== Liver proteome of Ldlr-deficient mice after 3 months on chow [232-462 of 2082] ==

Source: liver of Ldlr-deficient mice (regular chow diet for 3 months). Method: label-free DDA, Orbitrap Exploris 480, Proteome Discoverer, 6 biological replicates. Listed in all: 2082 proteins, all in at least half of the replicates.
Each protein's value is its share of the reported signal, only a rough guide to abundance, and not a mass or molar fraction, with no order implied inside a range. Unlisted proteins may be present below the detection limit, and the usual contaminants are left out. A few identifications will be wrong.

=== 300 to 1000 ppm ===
4931406C07Rik, RIKEN cDNA 4931406C07 gene [A0A1L1SSF8]
Aadat, Kynurenine/alpha-aminoadipate aminotransferase, mitochondrial [Q9WVM8]
Abat, 4-aminobutyrate aminotransferase, mitochondrial [P61922]
Abcd3, ATP-binding cassette sub-family D member 3 [P55096]
Acaa1a, 3-ketoacyl-CoA thiolase A, peroxisomal [Q921H8]
Acad11, Acyl-CoA dehydrogenase family member 11 [A0A0R4J0I6]
Acox2, Peroxisomal acyl-coenzyme A oxidase 2 [Q9QXD1]
Acsl5, Long-chain-fatty-acid--CoA ligase 5 [Q8JZR0]
Adk, Adenosine kinase [P55264]
Agmat, Guanidino acid hydrolase, mitochondrial [A2AS89]
Agxt, Alanine--glyoxylate aminotransferase [O35423]
Agxt2, Alanine--glyoxylate aminotransferase 2, mitochondrial [H7BWY3]
Ak2, Adenylate kinase 2, mitochondrial [Q9WTP6]
Ak3, GTP:AMP phosphotransferase AK3, mitochondrial [Q9WTP7]
Akr1c13, Aldo-keto reductase family 1 member C13 [Q8VC28]
Akr1c19, Aldo-keto reductase family 1, member C19 [G3X9Y6]
Akr7a2, Aflatoxin B1 aldehyde reductase member 2 [Q8CG76]
Aldh1a7, Aldehyde dehydrogenase, cytosolic 1 [O35945]
Aldh1b1, Aldehyde dehydrogenase X, mitochondrial [Q9CZS1]
Amacr, Alpha-methylacyl-CoA racemase [O09174]
Aspdh, Aspartate dehydrogenase domain-containing protein [Q9DCQ2]
Atp1a1, Sodium/potassium-transporting ATPase subunit alpha-1 [Q8VDN2]
Atp5f1d, ATP synthase F(1) complex subunit delta, mitochondrial [Q9D3D9]
Atp5me, ATP synthase F(0) complex subunit e, mitochondrial [Q06185]
Atp5mg, ATP synthase F(0) complex subunit g, mitochondrial [Q9CPQ8]
Atp5pf, ATP synthase peripheral stalk subunit F6, mitochondrial [P97450]
Baat, Bile acid-CoA:amino acid N-acyltransferase [Q91X34]
Blvrb, Flavin reductase (NADPH) [Q923D2]
Bphl, Serine hydrolase BPHL [Q8R164]
C3, Complement C3 [P01027]
Calm2, Calmodulin-2 [P0DP27]
Canx, Calnexin [P35564]
Cbr1, Carbonyl reductase [NADPH] 1 [P48758]
Cbs, Cystathionine beta-synthase [Q91WT9]
Cct3, T-complex protein 1 subunit gamma [P80318]
Cct6a, Chaperonin containing Tcp1, subunit 6a (Zeta) [Q52KG9]
Ces1, Liver carboxylesterase 1 [Q8VCC2]
Cfl1, Cofilin-1 [P18760]
Chdh, Choline dehydrogenase, mitochondrial [Q8BJ64]
Comt, Catechol O-methyltransferase [O88587]
Cox6a1, Cytochrome c oxidase subunit 6A1, mitochondrial [P43024]
Cryz, Quinone oxidoreductase [P47199]
Cs, Citrate synthase, mitochondrial [Q9CZU6]
Cyb5b, Cytochrome b5 type B [Q9CQX2]
Cyc1, Cytochrome c1, heme protein, mitochondrial [Q9D0M3]
Cycs, Cytochrome c, somatic [P62897]
Cyp27a1, Sterol 26-hydroxylase, mitochondrial [Q9DBG1]
Cyp2a12, Cytochrome P450 2A12 [P56593]
Cyp2a5, Cytochrome P450 [Q91X75]
Cyp2c70, Cytochrome P450 2C70 [Q91W64]
Cyp2d9, Cytochrome P450 2D9 [P11714]
Cyp4a12a, Cytochrome P450 4A12A [Q91WL5]
Dbt, Lipoamide acyltransferase component of branched-chain alpha-keto acid dehydrogenase complex, mitochondrial [P53395]
Ddost, Dolichyl-diphosphooligosaccharide--protein glycosyltransferase 48 kDa subunit [O54734]
Dhdh, Trans-1,2-dihydrobenzene-1,2-diol dehydrogenase [Q9DBB8]
Dhrs4, Dehydrogenase/reductase SDR family member 4 [Q99LB2]
Dld, Dihydrolipoyl dehydrogenase, mitochondrial [O08749]
Dlst, Dihydrolipoyllysine-residue succinyltransferase component of 2-oxoglutarate dehydrogenase complex, mitochondrial [Q9D2G2]
Dpyd, Dihydropyrimidine dehydrogenase [NADP(+)] [Q8CHR6]
Dpys, Dihydropyrimidinase [Q9EQF5]
Ech1, Delta(3,5)-Delta(2,4)-dienoyl-CoA isomerase, mitochondrial [O35459]
Eci2, Enoyl-CoA delta isomerase 2 [Q9WUR2]
Eef1d, Elongation factor 1-delta [Q80T06]
Eef1g, Elongation factor 1-gamma [Q9D8N0]
Esd, S-formylglutathione hydrolase [Q9R0P3]
Etfdh, Electron transfer flavoprotein-ubiquinone oxidoreductase, mitochondrial [Q921G7]
Fdps, Farnesyl pyrophosphate synthase [Q920E5]
Fmo1, Flavin-containing monooxygenase 1 [P50285]
Ganab, Neutral alpha-glucosidase AB [Q8BHN3]
Gatd3, Glutamine amidotransferase-like class 1 domain-containing protein 3, mitochondrial [Q9D172]
Gbe1, 1,4-alpha-glucan-branching enzyme [Q9D6Y9]
Gclc, Glutamate--cysteine ligase catalytic subunit [P97494]
Gdi2, Rab GDP dissociation inhibitor beta [Q61598]
Glyat, Glycine N-acyltransferase [Q91XE0]
Glyctk, Glycerate kinase [A0A0R4J1H2]
Gm4952, Glycine N-acyltransferase-like protein [Q5FW57]
Gpi, Glucose-6-phosphate isomerase [P06745]
Gpt, Alanine aminotransferase 1 [Q8QZR5]
Grhpr, Glyoxylate reductase/hydroxypyruvate reductase [Q91Z53]
Gsta1, Glutathione S-transferase A1 [P13745]
Gsta4, Glutathione S-transferase A4 [P24472]
Gstk1, Glutathione S-transferase kappa 1 [Q9DCM2]
Gstt1, Glutathione S-transferase theta-1 [Q64471]
H1-3, Histone H1.3 [P43277]
H3-3a, Histone H3.3 [P84244]
H4c1, Histone H4 [P62806]
H6pd, GDH/6PGL endoplasmic bifunctional protein [Q8CFX1]
Hdlbp, Vigilin [Q8VDJ3]
Hibadh, 3-hydroxyisobutyrate dehydrogenase, mitochondrial [Q99L13]
Hibch, 3-hydroxyisobutyryl-CoA hydrolase, mitochondrial [Q8QZS1]
Hint1, Adenosine 5'-monophosphoramidase HINT1 [P70349]
Hint2, Adenosine 5'-monophosphoramidase HINT2 [Q9D0S9]
Hist2h2aa1, Histone H2A type 2-A [Q6GSS7]
Hmgcl, Hydroxymethylglutaryl-CoA lyase, mitochondrial [P38060]
Hnrnpa2b1, Heterogeneous nuclear ribonucleoproteins A2/B1 [O88569]
Hnrnpa3, Heterogeneous nuclear ribonucleoprotein A3 [Q8BG05]
Hnrnpk, Heterogeneous nuclear ribonucleoprotein K [P61979]
Hsd11b1, 11-beta-hydroxysteroid dehydrogenase 1 [P50172]
Hsd17b13, 17-beta-hydroxysteroid dehydrogenase 13 [Q8VCR2]
Hsd17b8, (3R)-3-hydroxyacyl-CoA dehydrogenase [P50171]
Hsd3b5, NADPH-dependent 3-keto-steroid reductase Hsd3b5 [Q61694]
Hsp90aa1, Heat shock protein HSP 90-alpha [P07901]
Hyou1, Hypoxia up-regulated protein 1 [Q9JKR6]
Immt, MICOS complex subunit Mic60 [Q8CAQ8]
Inmt, Indolethylamine N-methyltransferase [P40936]
Iqgap2, Ras GTPase-activating-like protein IQGAP2 [Q3UQ44]
Keg1, Glycine N-acyltransferase-like protein Keg1 [Q9DCY0]
Khk, Ketohexokinase [A0A0J9YU79]
Kmo, Kynurenine 3-monooxygenase [Q91WN4]
Krt8, Keratin, type II cytoskeletal 8 [P11679]
Kyat3, Kynurenine--oxoglutarate transaminase 3 [Q71RI9]
Ldhd, Probable D-lactate dehydrogenase, mitochondrial [Q7TNG8]
Lgals9, Galectin [G3X9T7]
Lman1, Protein ERGIC-53 [Q9D0F3]
Lonp1, Lon protease homolog, mitochondrial [Q8CGK3]
Lrpprc, Leucine-rich PPR motif-containing protein, mitochondrial [Q6PB66]
Lrrc59, Leucine-rich repeat-containing protein 59 [Q922Q8]
Maob, Amine oxidase [flavin-containing] B [Q8BW75]
Me1, NADP-dependent malic enzyme [P06801]
Mif, Macrophage migration inhibitory factor [P34884]
Mpst, 3-mercaptopyruvate sulfurtransferase [Q99J99]
Msn, Moesin [P26041]
Msra, Mitochondrial peptide methionine sulfoxide reductase [Q9D6Y7]
Mtarc2, Mitochondrial amidoxime reducing component 2 [Q922Q1]
Mtatp8, ATP synthase F(0) complex subunit 8 [P03930]
Mug1, Murinoglobulin-1 [P28665]
Mup8, Major urinary protein 5 [A2AKN8]
Nadk2, NAD kinase 2, mitochondrial [Q8C5H8]
Ndrg2, Protein NDRG2 [Q9QYG0]
Ndufa10, NADH dehydrogenase [ubiquinone] 1 alpha subcomplex subunit 10, mitochondrial [Q99LC3]
Ndufa4, Cytochrome c oxidase subunit NDUFA4 [Q62425]
Ndufa7, NADH dehydrogenase [ubiquinone] 1 alpha subcomplex subunit 7 [Q9Z1P6]
Ndufc2, NADH dehydrogenase [ubiquinone] 1 subunit C2 [Q9CQ54]
Ndufs1, NADH-ubiquinone oxidoreductase 75 kDa subunit, mitochondrial [Q91VD9]
Nherf1, Na(+)/H(+) exchange regulatory cofactor NHE-RF1 [P70441]
Nit2, Omega-amidase NIT2 [Q9JHW2]
Pabpc1, Polyadenylate-binding protein 1 [P29341]
Park7, Parkinson disease protein 7 homolog [Q99LX0]
Pbld1, Phenazine biosynthesis-like domain-containing protein 1 [Q9DCG6]
Pcca, Propionyl-CoA carboxylase alpha chain, mitochondrial [Q91ZA3]
Pccb, Propionyl-CoA carboxylase beta chain, mitochondrial [Q99MN9]
Pck1, Phosphoenolpyruvate carboxykinase, cytosolic [GTP] [Q9Z2V4]
Pdhb, Pyruvate dehydrogenase E1 component subunit beta, mitochondrial [Q9D051]
Pebp1, Phosphatidylethanolamine-binding protein 1 [P70296]
Pecr, Peroxisomal trans-2-enoyl-CoA reductase [Q99MZ7]
Pfn1, Profilin-1 [P62962]
Pgam1, Phosphoglycerate mutase 1 [Q9DBJ1]
Pipox, Peroxisomal sarcosine oxidase [Q9D826]
Prdx2, Peroxiredoxin-2 [Q61171]
Prdx3, Thioredoxin-dependent peroxide reductase, mitochondrial [P20108]
Prodh, Proline dehydrogenase 1, mitochondrial [Q9WU79]
Psma1, Proteasome subunit alpha type-1 [Q9R1P4]
Psma2, Proteasome subunit alpha type-2 [P49722]
Psmc1, 26S proteasome regulatory subunit 4 [P62192]
Psmd11, 26S proteasome non-ATPase regulatory subunit 11 [Q8BG32]
Pzp, Pregnancy zone protein [Q61838]
Qprt, Nicotinate-nucleotide pyrophosphorylase [carboxylating] [Q91X91]
Rack1, Small ribosomal subunit protein RACK1 [P68040]
Ran, GTP-binding nuclear protein Ran [P62827]
Rdx, Radixin [P26043]
Reep6, Receptor expression-enhancing protein 6 [Q9JM62]
Rpl10a, Large ribosomal subunit protein uL1 [P53026]
Rpl11, Large ribosomal subunit protein uL5 [Q9CXW4]
Rpl12, Large ribosomal subunit protein uL11 [P35979]
Rpl13a, Large ribosomal subunit protein uL13 [P19253]
Rpl14, Large ribosomal subunit protein eL14 [Q9CR57]
Rpl17, Large ribosomal subunit protein uL22 [Q9CPR4]
Rpl18, 60S ribosomal protein L18 [A0A1B0GQU8]
Rpl21, Large ribosomal subunit protein eL21 [O09167]
Rpl22, Large ribosomal subunit protein eL22 [P67984]
Rpl23a, Large ribosomal subunit protein uL23 [P62751]
Rpl24, Large ribosomal subunit protein eL24 [Q8BP67]
Rpl26, Large ribosomal subunit protein uL24 [P61255]
Rpl27, Large ribosomal subunit protein eL27 [P61358]
Rpl31, Large ribosomal subunit protein eL31 [P62900]
Rpl4, Large ribosomal subunit protein uL4 [Q9D8E6]
Rpl5, Large ribosomal subunit protein uL18 [P47962]
Rpl8, Large ribosomal subunit protein uL2 [P62918]
Rpl9-ps6, 60S ribosomal protein L9 [A0A140T8T4]
Rplp1, Large ribosomal subunit protein P1 [P47955]
Rplp2, Large ribosomal subunit protein P2 [P99027]
Rps11, Small ribosomal subunit protein uS17 [P62281]
Rps14, Small ribosomal subunit protein uS11 [P62264]
Rps15a, Small ribosomal subunit protein uS8 [P62245]
Rps2, Small ribosomal subunit protein uS5 [P25444]
Rps20, Small ribosomal subunit protein uS10 [P60867]
Rps25, 40S ribosomal protein S25 [A0A1L1SQA8]
Rps27a, Ubiquitin-ribosomal protein eS31 fusion protein [P62983]
Rps3, Small ribosomal subunit protein uS3 [P62908]
Rps7, Small ribosomal subunit protein eS7 [P62082]
Sdhb, Succinate dehydrogenase [ubiquinone] iron-sulfur subunit, mitochondrial [Q9CQA3]
Sds, L-serine dehydratase/L-threonine deaminase [Q8VBT2]
Sec14l4, SEC14-like protein 4 [Q8R0F9]
Selenbp1, Methanethiol oxidase [P17563]
Serpina1d, Alpha-1-antitrypsin 1-4 [Q00897]
Serpina3k, Serine protease inhibitor A3K [A0A0R4J0I1]
Sfxn1, Sideroflexin-1 [Q99JR1]
Shmt1, Serine hydroxymethyltransferase, cytosolic [P50431]
Slc25a3, Phosphate carrier protein, mitochondrial [G5E902]
Slc27a5, Long-chain fatty acid transport protein 5 [Q4LDG0]
Sod2, Superoxide dismutase [Mn], mitochondrial [P09671]
Spr, Sepiapterin reductase [Q64105]
Stard10, START domain-containing protein 10 [Q9JMD3]
Sucla2, Succinate--CoA ligase [ADP-forming] subunit beta, mitochondrial [Q9Z2I9]
Suclg1, Succinate--CoA ligase [ADP/GDP-forming] subunit alpha, mitochondrial [Q9WUM5]
Suox, Sulfite oxidase, mitochondrial [Q8R086]
Taldo1, Transaldolase [Q93092]
Tln1, Talin-1 [P26039]
Trap1, Heat shock protein 75 kDa, mitochondrial [Q9CQN1]
Ttc36, Tetratricopeptide repeat protein 36 [Q8VBW8]
Tuba4a, Tubulin alpha chain [A0A0A0MQA5]
Tubb5, Tubulin beta-5 chain [P99024]
Tufm, Elongation factor Tu, mitochondrial [Q8BFR5]
Uba1, Ubiquitin-like modifier-activating enzyme 1 [Q02053]
Ubxn1, UBX domain-containing protein 1 [A0A498WFS2]
Ugt2a3, UDP-glucuronosyltransferase 2A3 [Q8BWQ1]
Ugt2b1, UDP-glucuronosyltransferase [Q8R084]
Ugt2b34, UDP-glucuronosyltransferase [Q8K154]
Ugt3a2, UDP-glucuronosyltransferase 3A2 [Q8JZZ0]
Uqcrb, Cytochrome b-c1 complex subunit 7 [Q9CQB4]
Uqcrq, Cytochrome b-c1 complex subunit 8 [Q9CQ69]
Vdac2, Outer mitochondrial membrane protein porin 2 [G3UX26]
Vwa8, von Willebrand factor A domain-containing protein 8 [Q8CC88]
Ywhae, 14-3-3 protein epsilon [P62259]
Ywhag, 14-3-3 protein gamma [P61982]
Ywhaz, 14-3-3 protein zeta/delta [P63101]

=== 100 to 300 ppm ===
Mybbp1a, Myb-binding protein 1A [Q7TPV4]
Ogdh, 2-oxoglutarate dehydrogenase complex component E1 [Q60597]
Rpl27a, Large ribosomal subunit protein uL15 [P14115]
Rpl3, Large ribosomal subunit protein uL3 [P27659]
Ttpa, Alpha-tocopherol transfer protein [Q8BWP5]